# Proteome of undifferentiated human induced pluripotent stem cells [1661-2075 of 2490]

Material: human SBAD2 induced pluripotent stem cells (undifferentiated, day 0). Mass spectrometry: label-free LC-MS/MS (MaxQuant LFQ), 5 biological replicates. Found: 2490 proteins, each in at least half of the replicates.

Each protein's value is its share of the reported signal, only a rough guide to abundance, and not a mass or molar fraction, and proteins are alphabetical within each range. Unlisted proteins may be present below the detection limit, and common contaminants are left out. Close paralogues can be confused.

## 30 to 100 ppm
- AARS2
- ACAD9
- ACADVL
- ACOT9
- ADI1
- AGFG1
- AGO2
- AK1
- AKR7A2
- ALDH16A1
- AP1G1
- AP1M1
- ARAP1
- ARFIP1
- ARID2
- ARL3
- ARL6IP1
- ARL8B
- ARMC6
- ASPSCR1
- ASS1
- ATOX1
- ATP6V1C1
- ATP6V1G1
- AURKB
- B2M
- BOD1L1
- BRK1
- BUB1B
- CAB39
- CCDC124
- CD2BP2
- CDC20
- CDCA7L
- CHAF1A
- CHMP4A
- CLPX
- CLTB
- CMAS
- CNOT9
- COPS2
- COPS7B
- COPS8
- CORO1A
- COX6B1
- CPD
- CPNE1
- CPSF2
- CPT2
- CPVL
- CRK
- CTCF
- CTR9
- CYC1
- DAG1
- DBT
- DDX54
- DENR
- DHFR
- DIDO1
- DIS3
- DNAJB6
- DNAJC3
- DNAJC9
- DPF2
- DR1
- DTD1
- DYNC1LI2
- EBP
- ECI2
- EEA1
- EHD1
- EIF2B1
- ELP2
- EMC1
- ENY2
- EPN1
- EPPK1
- EXOSC1
- EXOSC2
- EXOSC7
- EXOSC8
- EXOSC9
- FAM98A
- FAR1
- FBLIM1
- FDXR
- FKBP2
- FSTL1
- FZD7
- GADD45GIP1
- GALNT7
- GAPVD1
- GAR1
- GATAD2B
- GCSH
- GHITM
- GNAO1
- GNAS
- GNL1
- GPD2
- GRWD1
- GSS
- GTF3C2
- GTF3C4
- GTF3C5
- GTPBP1
- HECTD1
- HGS
- HIP1
- HMBS
- HPDL
- HSPB1
- IDH3A
- ILK
- IPO11
- IRF3
- ISOC2
- KIF5C
- KIFBP
- KRAS
- KRI1
- LARP4
- LARS2
- LEO1
- LGMN
- LLGL1
- LLPH
- LSM14B
- LSM2
- LSM7
- LUZP1
- MAK16
- MAP2K6
- MAP7
- MCTS1/MCTS2
- MCU
- METTL1
- MFAP1
- MIA3
- MOB1A/MOB1B
- MOB4
- MRPL15
- MRPL17
- MRPL19
- MRPL21
- MRPL3
- MRPL37
- MRPL43
- MRPL49
- MRPS18B
- MRPS22
- MRPS28
- MRPS34
- MRPS7
- MT-ATP8
- MTX1
- MVD
- MYCBP
- MYL1/MYL3
- NANS
- NCAPG
- NCAPH
- NCBP2
- NDUFA13
- NDUFS2
- NDUFS6
- NDUFV2
- NIF3L1
- NIP7
- NLE1
- NOP53
- NOSIP
- NPTN
- NRAS
- NRDC
- NTMT1
- NUBP1
- NUDCD2
- NUP188
- NUP54
- NUP85
- OSBP
- OXSR1
- PAF1
- PAIP2
- PAK1
- PARN
- PCCA
- PDHX
- PDS5A
- PDXDC1
- PFDN6
- PGRMC2
- PHAX
- PHF5A
- PIK3C3
- PITHD1
- PLCG1
- PLPBP
- PMM2
- PNPT1
- POLD2
- POLD3
- POLR1G
- POLR2H
- PPA2
- PPIL4
- PPP1R14B
- PPP1R7
- PPP2R1B
- PPP2R5D
- PPP3CA
- PPP4C
- PPP5C
- PSME3IP1
- PUS1
- PWP1
- PYGL
- RAB13
- RAB3GAP1
- RABGAP1
- RAD21
- RBM22
- RBM26
- RBM3
- RBM34
- RBPJ
- REXO2
- RNF114
- RNF2
- RNF40
- RNMT
- RPRD1A
- RPS29
- RRM2B
- RSF1
- SAMHD1
- SAMM50
- SCAMP1
- SCO1
- SCRIB
- SEC23IP
- SEC24C
- SH3PXD2B
- SIN3A
- SIRT1
- SLC25A24
- SLC39A14
- SMARCAD1
- SMCHD1
- SNX12
- SNX3
- SNX5
- SNX6
- SPINT1
- SPOUT1
- SRC
- SS18
- SSR4
- STAM
- STRN3
- STT3B
- TAF15
- TBCE
- TBL1XR1
- THOC1
- THOC6
- THY1
- TIAL1
- TIMM8A
- TIPRL
- TLE1
- TM9SF2
- TM9SF4
- TMED7
- TMEM165
- TMEM205
- TMT1A
- TMX2
- TOMM34
- TOR1AIP1
- TP53I3
- TPP1
- TRIR
- TRMT1
- TRMT6
- TSG101
- TSNAX
- TUBB4A
- TYMS
- UBE2E3
- UBE3A
- UBLCP1
- UFM1
- UNG
- UQCRB
- UQCRH
- UQCRQ
- UROD
- UTP14A
- UTP18
- VPS26A
- VRK1
- WDR74
- WDR75
- ZC3H4
- ZMYM4
- ZMYND8
- ZPR1
- ZRANB2
- ZW10

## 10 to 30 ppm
- AAMP
- ABI2
- ACY1
- AGK
- AK3
- ALDH6A1
- ANK3
- AP3M1
- ARFGAP2
- ARG2
- ARL2
- ARPC5L
- ATP6V1E1
- BCAM
- BCKDHA
- BLVRA
- BLVRB
- CBL
- CCDC6
- CD59
- CEP170
- CMPK1
- CNPY3
- COPS5
- CSK
- CZIB
- DAP3
- DCPS
- DDX50
- DNAJC2
- ECHDC1
- EIF2AK2
- ERLIN1
- EXOSC5
- FAF1
- FANCD2
- FLII
- GCA
- GEMIN4
- GMDS
- HCCS
- HEBP2
- HLA-A
- ITGAV
- ITPA
- LSM12
- MACROH2A2
- MGME1
- MRPL1
- MRPL18
- MRPL22
- MYADM
- MYDGF
- NAXE
- NCDN
- NDUFA10
- NDUFA9
- NELFE
- NIT2
- NLGN4X/NLGN4Y
- NOL11
- NOVA2
- NRBP1
- NUDT15
- NUP43
- PBRM1
- PDCL3
- PDPR
- PGM2L1
- PIH1D1
- PLBD2
- PLCD1
- PLEKHA5
- PLK1
- PLOD1
- POFUT1
- POGZ
- POU2F1
- PPP6C
- PRPF38A
- PTPN11
- QRICH1
- RBM28
- SCAMP3
- SEC24D
- SFN
- SMYD5
- SPARC
- SPIN1
- SWAP70
- TNIK
- TTK
- TXNDC9
- UBXN4
- UNC45A
- USP39
- VAC14
- VRTN
- WDR33
- WDR70
- YARS2
- YME1L1
- ZCCHC3